# CPT1 inhibition in mTOR-inhibitor-paused mouse blastocysts after 5 days: single-embryo proteome

Mouse blastocysts were held in a dormant, diapause-like state in culture with the mTOR inhibitor RapaLink-1 for five days, with or without a CPT1 inhibitor (etomoxir). CPT1 controls the carnitine-dependent entry of long-chain fatty acids into mitochondria, which paused embryos use as a main energy source. Each sample is one whole embryo.

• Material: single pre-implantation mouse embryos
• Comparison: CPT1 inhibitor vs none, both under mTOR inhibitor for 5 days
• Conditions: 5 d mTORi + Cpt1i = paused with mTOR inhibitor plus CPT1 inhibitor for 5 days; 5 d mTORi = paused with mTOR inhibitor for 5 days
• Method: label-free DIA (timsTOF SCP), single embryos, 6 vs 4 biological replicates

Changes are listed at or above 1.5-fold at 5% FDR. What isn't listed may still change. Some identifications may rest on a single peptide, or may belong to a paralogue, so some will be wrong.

Of 4160 proteins tested, 52 were higher and 61 lower in “5 d mTORi + Cpt1i” than in “5 d mTORi”.

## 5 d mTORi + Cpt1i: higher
Gene,Protein name,Fold,Same direction in
Nccrp1,F-box only protein 50,9.2×,2/2
Acox1,Peroxisomal acyl-coenzyme A oxidase 1,6.9×,6/6
Krt19,"Keratin, type I cytoskeletal 19",3.2×,6/6
Aimp2,Aminoacyl tRNA synthase complex-interacting multifunctional protein 2,3.1×,5/5
Serhl,Serine hydrolase-like protein,2.6×,6/6
Acad11,Acyl-CoA dehydrogenase family member 11,2.6×,6/6
Ech1,"Delta(3,5)-Delta(2,4)-dienoyl-CoA isomerase, mitochondrial",2.5×,6/6
Pdlim4,PDZ and LIM domain protein 4,2.4×,5/6
Gyg1,Glycogenin-1,2.3×,6/6
Bhmt,Betaine--homocysteine S-methyltransferase 1,2.3×,6/6
Ldlrap1,Low density lipoprotein receptor adapter protein 1,2.2×,6/6
Scp2,Sterol carrier protein 2,2.2×,6/6
Hsd17b4,Peroxisomal multifunctional enzyme type 2,2.1×,6/6
Ftl1,Ferritin light chain 1,2.1×,6/6
Padi6,Inactive protein-arginine deiminase type-6,2×,6/6
Agps,"Alkyldihydroxyacetonephosphate synthase, peroxisomal",2×,6/6
Creg1,Protein CREG1,2×,6/6
Acad10,Acyl-CoA dehydrogenase family member 10,1.9×,6/6
Pex6,Peroxisomal ATPase PEX6,1.9×,6/6
Vamp2,Vesicle-associated membrane protein 2,1.9×,6/6
Acyp1,Acylphosphatase-1,1.9×,6/6
Pex26,Peroxisome assembly protein 26,1.9×,6/6
Acox3,Peroxisomal acyl-coenzyme A oxidase 3,1.9×,6/6
Rpl22l1,Ribosomal protein eL22-like 1,1.8×,6/6
Acot8,Acyl-coenzyme A thioesterase 8,1.8×,6/6
Prxl2a,Peroxiredoxin-like 2A,1.8×,6/6
Ndufa4,Cytochrome c oxidase subunit NDUFA4,1.8×,6/6
Ilk,Scaffold protein ILK,1.7×,6/6
Akr1b7,Aldo-keto reductase family 1 member B7,1.7×,6/6
Arpc5l,Actin-related protein 2/3 complex subunit 5-like protein,1.7×,6/6
Hadha,"Trifunctional enzyme subunit alpha, mitochondrial",1.7×,6/6
Slc22a5,Organic cation/carnitine transporter 2,1.7×,6/6
Tpd52l2,Tumor protein D54,1.7×,6/6
Rpl10,Large ribosomal subunit protein uL16,1.7×,6/6
Pdcd4,Programmed cell death protein 4,1.7×,6/6
Fmnl2,Formin-like protein 2,1.7×,6/6
Naga,Alpha-N-acetylgalactosaminidase,1.6×,6/6
Decr1,"2,4-dienoyl-CoA reductase [(3E)-enoyl-CoA-producing], mitochondrial",1.6×,6/6
Atp5mf,"ATP synthase F(0) complex subunit f, mitochondrial",1.6×,6/6
Pex14,Peroxisomal membrane protein PEX14,1.6×,6/6
Ptk2,Focal adhesion kinase 1,1.6×,6/6
Aldh9a1,4-trimethylaminobutyraldehyde dehydrogenase,1.6×,6/6
Gla,Alpha-galactosidase A,1.6×,6/6
Arid3a,AT-rich interactive domain-containing protein 3A,1.6×,6/6
Acaa2,"3-ketoacyl-CoA thiolase, mitochondrial",1.6×,6/6
Ptprk,Receptor-type tyrosine-protein phosphatase kappa,1.6×,6/6
Akr1b8,Aldose reductase-related protein 2,1.6×,6/6
Tubb2a,Tubulin beta-2A chain,1.5×,6/6
Atp6v1f,V-type proton ATPase subunit F,1.5×,6/6
Fkbp2,Peptidyl-prolyl cis-trans isomerase FKBP2,1.5×,6/6

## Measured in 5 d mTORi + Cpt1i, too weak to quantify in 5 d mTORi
Symbol,Protein name,Replicates detected
Arg1,Arginase-1,5/6
Stat5a,Signal transducer and activator of transcription 5A,5/6

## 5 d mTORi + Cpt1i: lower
Gene,Protein name,Fold,Same direction in
Amn,Protein amnionless,6.9×,6/6
Acaa1a,"3-ketoacyl-CoA thiolase A, peroxisomal",5.5×,6/6
Hspb1,Heat shock protein beta-1,5×,6/6
Pgam2,Phosphoglycerate mutase 2,3×,6/6
Pcbd1,Pterin-4-alpha-carbinolamine dehydratase,2.9×,6/6
Prxl2b,Prostamide/prostaglandin F synthase,2.7×,6/6
Uhrf1,E3 ubiquitin-protein ligase UHRF1,2.7×,5/5
Mfge8,Lactadherin,2.7×,6/6
Arih2,E3 ubiquitin-protein ligase ARIH2,2.6×,5/5
Glul,Glutamine synthetase,2.6×,6/6
Tst,Thiosulfate sulfurtransferase,2.6×,4/4
P4ha1,Prolyl 4-hydroxylase subunit alpha-1,2.5×,6/6
Tacc3,Transforming acidic coiled-coil-containing protein 3,2.3×,4/4
Slc7a5,Large neutral amino acids transporter small subunit 1,2.3×,6/6
Susd2,Sushi domain-containing protein 2,2.3×,5/5
Serpinh1,Serpin H1,2.3×,6/6
Ckap4,Cytoskeleton-associated protein 4,2.3×,6/6
Gsto1,Glutathione S-transferase omega-1,2.3×,6/6
Rpl36,Large ribosomal subunit protein eL36,2.2×,6/6
Cotl1,Coactosin-like protein,2.2×,6/6
Aldh18a1,Delta-1-pyrroline-5-carboxylate synthase,2.2×,6/6
Rcn1,Reticulocalbin-1,2.2×,6/6
Dnmt3l,DNA (cytosine-5)-methyltransferase 3-like,2.2×,6/6
Irf2bp1,Interferon regulatory factor 2-binding protein 1,2.2×,4/4
Fscn1,Fascin,2.1×,6/6
Plod1,"Procollagen-lysine,2-oxoglutarate 5-dioxygenase 1",2.1×,6/6
Asns,Asparagine synthetase [glutamine-hydrolyzing],2×,6/6
Enpep,Glutamyl aminopeptidase,2×,6/6
Alpg,"Alkaline phosphatase, germ cell type",2×,6/6
Pycr2,Pyrroline-5-carboxylate reductase 2,2×,4/4
Npl,N-acetylneuraminate lyase,2×,6/6
Plod2,"Procollagen-lysine,2-oxoglutarate 5-dioxygenase 2",2×,6/6
Lrpap1,Alpha-2-macroglobulin receptor-associated protein,1.9×,6/6
Dck,Deoxycytidine kinase,1.9×,5/5
P4ha2,Prolyl 4-hydroxylase subunit alpha-2,1.9×,6/6
Myo6,Unconventional myosin-VI,1.8×,6/6
Tmppe,Transmembrane protein with metallophosphoesterase domain,1.8×,6/6
Alpl,"Alkaline phosphatase, tissue-nonspecific isozyme",1.8×,6/6
Tfe3,Transcription factor E3,1.8×,6/6
Lin28a,Protein lin-28 homolog A,1.8×,6/6
Cdk1,Cyclin-dependent kinase 1,1.7×,6/6
Snx2,Sorting nexin-2,1.7×,6/6
Ass1,Argininosuccinate synthase,1.7×,6/6
Mospd2,Motile sperm domain-containing protein 2,1.7×,6/6
Vdac2,Non-selective voltage-gated ion channel VDAC2,1.7×,6/6
Akap12,A-kinase anchor protein 12,1.6×,6/6
Camsap3,Calmodulin-regulated spectrin-associated protein 3,1.6×,6/6
Plod3,Multifunctional procollagen lysine hydroxylase and glycosyltransferase LH3,1.6×,6/6
Snx27,Sorting nexin-27,1.6×,6/6
Pfkl,"ATP-dependent 6-phosphofructokinase, liver type",1.6×,6/6
Gk,Glycerol kinase,1.6×,6/6
Colgalt1,Procollagen galactosyltransferase 1,1.6×,6/6
Commd10,COMM domain-containing protein 10,1.6×,6/6
Pcna,Proliferating cell nuclear antigen,1.5×,6/6
Isyna1,Inositol-3-phosphate synthase 1,1.5×,6/6
Vdac1,Non-selective voltage-gated ion channel VDAC1,1.5×,6/6
Mtch2,Mitochondrial carrier homolog 2,1.5×,6/6
L1td1,LINE-1 type transposase domain-containing protein 1,1.5×,6/6
Snx6,Sorting nexin-6,1.5×,6/6
Nap1l1,Nucleosome assembly protein 1-like 1,1.5×,6/6
Cars1,"Cysteine--tRNA ligase, cytoplasmic",1.5×,6/6

Peroxisomal proteins are prominent among the increases with CPT1 inhibition, including the beta-oxidation enzymes Acox1, Acox3, Hsd17b4 and Acot8 and the peroxisome biogenesis factors Pex6, Pex14 and Pex26. Among the decreases are collagen-processing enzymes (P4ha1, P4ha2, Plod1, Serpinh1) and the amino acid transporter Slc7a5 and Asns, which are linked to amino acid stress responses.